## LAIR1 (Leukocyte-associated immunoglobulin-like receptor 1), Homo sapiens [Q6GTX8]

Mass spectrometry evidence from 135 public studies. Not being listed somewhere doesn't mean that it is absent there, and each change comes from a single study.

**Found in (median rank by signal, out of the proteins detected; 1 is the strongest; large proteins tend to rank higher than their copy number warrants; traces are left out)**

urine | #95 of 810 (14 studies, middle half 51 to 130)
cerebrospinal fluid | #600 of 1500 (4 studies, 580 to 630)
Mono-Mac-6 cells | #1500 of 6000 (1 study)
microglia | #1800 of 7200 (1 study)
bronchoalveolar lavage fluid | #1500 of 4600 (1 study)
MV4-11 cells | #1700 of 6300 (6 studies, 1200 to 6300)
MM6 cells | #1700 of 5900 (1 study)
monocyte-derived macrophages | #1700 of 5700 (7 studies, 1400 to 2800)
THP-1 cells | #1800 of 6000 (9 studies, middle half 1400 to 2100)
B cells | #1700 of 4400 (2 studies, 1300 to 2100)
THP-1 macrophages | #1800 of 4800 (4 studies, 1700 to 2800)
ML-2 cells | #2000 of 5800 (1 study)
monocytes | #1400 of 3000 (3 studies, 1100 to 2300)
U937 cells | #2100 of 5800 (5 studies, 1600 to 4600)
OCI-AML3 cells | #1800 of 4300 (3 studies, 840 to 2300)
blood neutrophils | #1800 of 3900 (8 studies, middle half 1400 to 2200)
lung tumor | #2400 of 6800 (2 studies, 680 to 4100)
macrophages | #1800 of 3900 (1 study)
EOL-1 cells | #2200 of 5900 (1 study)
MUTZ-3 cells | #1900 of 4200 (1 study)
low-density neutrophils | #1700 of 3200 (1 study)
Kasumi-1 cells | #2200 of 5200 (2 studies, 2000 to 2500)
neutrophils | #1700 of 3000 (4 studies, 860 to 1900)
THP-1 cells (Homo sapiens with Mycobacterium marinum) | #1700 of 3100 (1 study)
pleura | #2400 of 5500 (1 study)
PL-21 cells | #2400 of 5700 (1 study)
skull | #2100 of 4200 (2 studies, 1600 to 2500)
skin mast cells | #1800 of 2900 (1 study)
AML blasts | #2500 of 5800 (2 studies, 2000 to 3000)
adipose tissue mast cells | #1800 of 3000 (1 study)
iPSC-derived macrophages | #2900 of 7200 (2 studies, 2600 to 3200)
iPSC-derived microglia | #2700 of 6500 (3 studies, 1400 to 4700)
peripheral blood mononuclear cells | #2700 of 6100 (4 studies, 830 to 3000)
skin | #2400 of 4700 (1 study)
OCI-AML5 cells | #2800 of 5900 (1 study)
peripheral blood AML blasts | #2700 of 5500 (1 study)
peripheral blood leukemia cells | #2800 of 5600 (3 studies, 2700 to 3300)
adrenal gland | #3000 of 6300 (1 study)
cultured adipocytes | #2900 of 6000 (1 study)
PLB-985 cells | #2900 of 5900 (1 study)
soleus muscle | #2900 of 5800 (1 study)
mobilized peripheral blood CD34+ cells | #3500 of 8300 (1 study)
ME-1 cells | #2900 of 5800 (1 study)
OCI-AML2 cells | #2800 of 5200 (2 studies, 2700 to 2900)
leukemic stem/progenitor cells | #3500 of 7800 (1 study)
SIG-M5 cells | #3000 of 5800 (1 study)
acute myeloid leukemia cells | #2600 of 4300 (1 study)
breast | #3500 of 7300 (1 study)
thoracic aorta | #3400 of 6800 (1 study)
tumor-associated macrophages | #2800 of 4700 (2 studies, 1800 to 3800)
AML cells | #3100 of 5700 (3 studies, 2100 to 3600)
CD34+ bone marrow cells | #2700 of 4100 (1 study)
CD34+ hematopoietic stem/progenitor cells | #3500 of 7000 (1 study)
SKM-1 cells | #3300 of 6000 (1 study)
THP-1 cells (Homo sapiens with Semliki Forest virus) | #3100 of 4900 (1 study)
pelvis | #3300 of 5400 (1 study)
HL-60 cells | #3400 of 5800 (2 studies, 2700 to 4100)
U1 cells (Homo sapiens with Human immunodeficiency virus 1) | #3800 of 6400 (1 study)
vertebra | #3600 of 5700 (1 study)
T-ALL cells | #4100 of 7500 (1 study)
NALM-6 cells | #4300 of 8100 (1 study)
KG-1a cells | #3700 of 6000 (1 study)
MOLM-13 cells | #4200 of 7600 (2 studies, 2100 to 6400)
Jurkat cells | #4100 of 6800 (5 studies, 3100 to 4600)
mesenchymal stem cells | #4500 of 7500 (1 study)
KG-1 cells | #4100 of 6000 (1 study)
lung | #4900 of 8300 (2 studies, 3400 to 6400)
pancreatic tumor | #5000 of 8200 (2 studies, 4100 to 5800)
liver metastasis | #4600 of 7000 (1 study)
colorectal tumor | #5600 of 10000 (1 study)
melanoma | #5100 of 7300 (1 study)
head and neck squamous cell carcinoma tumor | #6000 of 9200 (1 study)

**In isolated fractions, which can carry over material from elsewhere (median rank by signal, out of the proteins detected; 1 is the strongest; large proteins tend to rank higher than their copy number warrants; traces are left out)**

REH cells, cell surface | #61 of 2300 (1 study)
TOM-1 cells, cell surface | #99 of 2300 (1 study)
SUP-B15 cells, cell surface | #100 of 2300 (1 study)
BV-173 cells, cell surface | #120 of 2500 (1 study)
B-ALL cell lines, cell surface | #78 of 750 (1 study)
THP-1 cells, cell surface | #84 of 540 (1 study)
SEM cells, cell surface | #240 of 2400 (1 study)
RS4;11 cells, cell surface | #260 of 2600 (1 study)
RPMI 8226 cells, cell surface | #390 of 2900 (2 studies, 300 to 480)
KOPN-8 cells, cell surface | #330 of 2100 (1 study)
myeloma cell lines, cell surface | #220 of 850 (1 study)
monocyte-derived macrophages, cell surface | #270 of 890 (1 study)
EBV B lymphoblastoid cells, cell surface | #540 of 2700 (1 study)
P493-6 cells, membranes | #730 of 2700 (1 study)
AMO-1 cells, cell surface | #900 of 3300 (3 studies, 510 to 920)

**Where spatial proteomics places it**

plasma membrane | THP-1 cells

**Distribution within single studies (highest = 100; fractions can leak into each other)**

haematopoietic and lymphoid cancer cell lines 100, thyroid cancer cells 19, pleura cancer cell lines 16, endometrium cancer cell lines 13, down to soft tissue cancer cell lines 11
REH cells cell surface 100, TOM-1 cells cell surface 57, SUP-B15 cells cell surface 45, BV-173 cells cell surface 31, down to BEL-1 cells cell surface 1
MM1 cells 100, Mono-Mac-6 cells 75, THP-1 cells 63, MM6 cells 55, down to UT-7 cells 5
TALL-104 cells 100, P12-ICHIKAWA cells 92, Kasumi-10 cells 75, COG-LL-317 cells 74, down to NALM-16 cells 22
white adipose tissue 100, adipocytes 84, stromal vascular fraction 49

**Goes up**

albumin-depleted amniotic fluid from pregnant women; about 26 weeks vs about 20 weeks of gestation: 1.5-fold (n=7)
chromatin fraction of human BLaER1 cells; 24 h after induction vs uninduced, both DMSO vehicle: 21-fold (n=3)
chromatin fraction of human BLaER1 cells; ML-792 (SUMOi) vs DMSO, 24 h after induction: 1.6-fold (n=3)
primary human monocyte-derived macrophages differentiated in vitro from blood CD14+ monocytes; M2c (M-CSF, then IL-10) vs M1 (GM-CSF, then LPS and IFN-γ): 2.1-fold (n=4)
monocyte-derived myeloid cells from healthy human blood donors; CAF-induced MDSC vs immature dendritic cells: quantified only in CAF-induced MDSC (n=3)
human SU-DHL-6 diffuse large B cell lymphoma cells; DOT1L inhibitor plus EZH2 inhibitor vs DMSO: 1.9-fold (n=4)
culture supernatant of human THP-1 cells; TNF plus cycloheximide (4 h) vs before treatment: quantified only in 4 h (n=4)
culture supernatant of human THP-1 cells; TNF plus cycloheximide (24 h) vs before treatment: quantified only in 24 h (n=4)
culture supernatant of human U937 cells; TNF plus Smac mimetic plus IDN-6556 (3 h) vs untreated: 4-fold (n=4)
human U937 promonocytic cells; DON vs untreated: 1.4-fold (n=3)

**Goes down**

primary B cells isolated from human peripheral blood and cultured; EBV infection (2 days) vs uninfected: 2.7-fold (n=3)
primary B cells isolated from human peripheral blood and cultured; EBV infection (4 days) vs uninfected: 7.6-fold (n=3)
primary B cells isolated from human peripheral blood and cultured; EBV infection (7 days) vs uninfected: 22-fold (n=3)
primary B cells isolated from human peripheral blood and cultured; EBV infection (14 days) vs uninfected: 77-fold (n=3)
primary B cells isolated from human peripheral blood and cultured; EBV infection (28 days) vs uninfected: 110-fold (n=3)
surgically resected breast tissue from patients with triple-negative breast cancer; triple-negative breast tumor vs matched adjacent non-tumor tissue: 2.9-fold (n=9)
cerebrospinal fluid from human patients; subarachnoid hemorrhage vs control: 1.8-fold (n=4)
human Jurkat T cells; activation for 6 h vs unstimulated: 1.6-fold (n=3)
human Jurkat T cells; activation for 18 h vs unstimulated: 1.7-fold (n=3)
IL-2 expanded human MAIT cells isolated from blood and cultured; stimulation (anti-CD3/CD28, IL-12, IL-18, 18 h) vs IL-2 only: 1.9-fold (n=4)
human MOLM-14 acute myeloid leukemia cells; 100 nM crenolanib vs DMSO control: 1.3-fold (n=3)
surface proteins of human monocyte-derived macrophages differentiated in culture from CD14+ blood monocytes; interferon gamma (M1 polarisation) vs M-CSF-only control: 1.8-fold (n=2)
surface proteins of human monocyte-derived macrophages differentiated in culture from CD14+ blood monocytes; interleukin-4 (M2a polarisation) vs M-CSF-only control: 3.5-fold (n=2)
in vitro differentiated human SGBS adipocytes; 10 µM TBBPA vs DMSO (8 days): 1.7-fold (n=4)
formalin-fixed paraffin-embedded soft tissue sarcoma tumours from patients; synovial sarcoma vs undifferentiated pleomorphic sarcoma: 2.3-fold (n=8)
human THP-1 cells; Semliki Forest virus infection vs mock: 1.9-fold (n=4)
PMA-differentiated human THP-1 macrophages; M2-like polarization (IL-4 + IL-13) vs M0 macrophages: 1.6-fold (n=3)
culture supernatant of human U937 cells; TNF plus Smac mimetic plus IDN-6556 (7 h) vs untreated: 3.5-fold (n=4)
culture supernatant of human U937 cells; IDN-6556 added to TNF plus Smac mimetic (7 h): 9.3-fold (n=4)
urine of adult people; CKD stage 3 vs healthy controls: 2.8-fold (n=6)
urine of adult people; CKD stage 5 vs healthy controls: 9.5-fold (n=6)
urine of adult people; CKD stage 5 vs CKD stage 1: 3.6-fold (n=9)

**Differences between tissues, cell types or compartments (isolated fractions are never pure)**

Homo sapiens; primary adipocytes vs stromal vascular fraction: 1.7-fold higher (n=7)
Homo sapiens CD4+ T cells; membrane/organelle fraction vs cytosol, resting cells: 2.1-fold higher (n=3)
extracellular vesicles from conditioned medium of human Jurkat cells; 30,000 g pellet vs 10,000 g pellet: 1.7-fold higher (n=3)
extracellular vesicles from conditioned medium of human Jurkat cells; 100,000 g pellet vs 10,000 g pellet: 3-fold higher (n=3)
Homo sapiens cell surface; RS4;11 B-ALL cells vs EBV B lymphoblastoid cells: 2.3-fold higher (n=3)
Homo sapiens; skull vs pelvis: 1.6-fold higher (n=15)
Homo sapiens; skull vs vertebra: 1.9-fold higher (n=15)
Homo sapiens; whole adipose tissue vs stromal vascular fraction: 2.1-fold higher (n=7)

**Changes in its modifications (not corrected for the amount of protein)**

K273 GlyGly(K) remnant of ubiquitin and ISG15 conjugation (Q6GTX8): lipid droplets isolated from oleic acid-treated, Mycobacterium tuberculosis-infected human THP-1 macrophages; ISG15 knockdown vs control: quantified only in ISG15 knockdown (n=3)
S268 phosphorylation (Q6GTX8): CMAS knockout THP-1 macrophages stimulated with LPS; lipid-tethered Siglec-9 glycopolypeptide vs vehicle, both with LPS for 5 min: 1.6-fold higher (n=3)